dnaG, DNA primase, Pseudomonas putida

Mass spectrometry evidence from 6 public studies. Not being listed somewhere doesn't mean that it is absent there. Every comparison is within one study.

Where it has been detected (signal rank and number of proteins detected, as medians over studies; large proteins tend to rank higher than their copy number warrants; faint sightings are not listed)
- cultured cells: no. 1300 of 2500 (4 studies, 480 to 2400)

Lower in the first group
- fleQ deletion vs parent strain, in engineered Pseudomonas putida KT2440 strain 2162 cells: quantified only in parent 2162 (n=4)
- 48 h vs 8 h in tubes, in Pseudomonas putida KT2440 engineered strain 2595: 2× (n=3)